**TG 14:0_35:2**

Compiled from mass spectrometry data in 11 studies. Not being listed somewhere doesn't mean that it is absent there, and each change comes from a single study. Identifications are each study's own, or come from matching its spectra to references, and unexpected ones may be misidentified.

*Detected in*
  blood plasma (Homo sapiens); 4 studies
  blood serum (Homo sapiens); 1 study
  umbilical cord blood plasma (Homo sapiens); 1 study
  MCF-7 cells (Homo sapiens); 1 study
  T-47D cells (Homo sapiens); 1 study
  A549 cells (Homo sapiens); 1 study
  bone marrow-derived macrophages (Mus musculus); 1 study
  blood plasma (Mus musculus); 1 study
  liver (Mus musculus); 1 study

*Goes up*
  plasma of mice bearing A375 human melanoma xenografts; long-chain triglyceride ketogenic diet vs control diet: 1.7× (n=11)
  plasma of mice bearing A375 human melanoma xenografts; LCT-MCT ketogenic diet vs control diet: 1.8× (n=10)
  plasma of mice bearing WM3000 human melanoma xenografts; long-chain triglyceride ketogenic diet vs control diet: 2.8× (n=12)
  plasma of mice bearing WM3000 human melanoma xenografts; LCT-MCT ketogenic diet vs control diet: 2.5× (n=12); this study has 2 more such comparisons
  bone marrow-derived macrophages from male C57BL/6J mice; TLR2 ligand (48 h) vs no ligand, both preloaded with acetylated LDL: 2.4× (n=4)
  bone marrow-derived macrophages from male C57BL/6J mice; TLR3 ligand (48 h) vs no ligand, both preloaded with acetylated LDL: 3.3× (n=4)
  bone marrow-derived macrophages from male C57BL/6J mice; TLR4 ligand (48 h) vs no ligand, both preloaded with acetylated LDL: 4.1× (n=4)
  bone marrow-derived macrophages from male C57BL/6J mice; TLR7 ligand (48 h) vs no ligand, both preloaded with acetylated LDL: 6.5× (n=4)
  bone marrow-derived macrophages from male C57BL/6J mice; TLR9 ligand (48 h) vs no ligand, both preloaded with acetylated LDL: 3.3× (n=4)
  bone marrow-derived macrophages differentiated in culture from C57BL/6J mice; TLR3 ligand (24 h) vs untreated: 3.5× (n=4)
  bone marrow-derived macrophages differentiated in culture from C57BL/6J mice; TLR4 ligand (24 h) vs untreated: 1.9× (n=4)
  bone marrow-derived macrophages differentiated in culture from C57BL/6J mice; TLR2 ligand (48 h) vs untreated: 8.7× (n=4)
  bone marrow-derived macrophages differentiated in culture from C57BL/6J mice; TLR3 ligand (48 h) vs untreated: 16× (n=4); this study has 3 more such comparisons
  bone marrow-derived macrophages from C57BL/6J mice; TLR2 ligand (48 h) vs untreated, wild type: quantified only in WT TLR2 (n=4)
  bone marrow-derived macrophages from C57BL/6J mice; TLR2 ligand (48 h) vs untreated, TRIF knockout: quantified only in TRIFKO TLR2 (n=4)
  bone marrow-derived macrophages from C57BL/6J mice, wild-type; interferon-beta vs untreated: 1.9× (n=4)
  bone marrow-derived macrophages from C57BL/6J mice, wild-type; interferon-gamma vs untreated: 8.7× (n=4)
  bone marrow-derived macrophages from C57BL/6J mice, wild-type; TLR3 ligand vs untreated: 15× (n=4)
  bone marrow-derived macrophages from C57BL/6J mice, wild-type; TLR4 ligand vs untreated: 16× (n=4); this study has 4 more such comparisons
  liver of adult male mice; chronic 10% CCl4 vs olive oil control: 1.6× (n=6)
  human MCF-7 breast cancer cells; giredestrant plus palbociclib (7 days) vs DMSO: 1.9× (n=4)

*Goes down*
  human T-47D breast cancer cells; giredestrant (1 nM, 7 days) vs DMSO: 1.6× (n=4)
  human T-47D breast cancer cells; giredestrant plus palbociclib (7 days) vs DMSO: 2.6× (n=4)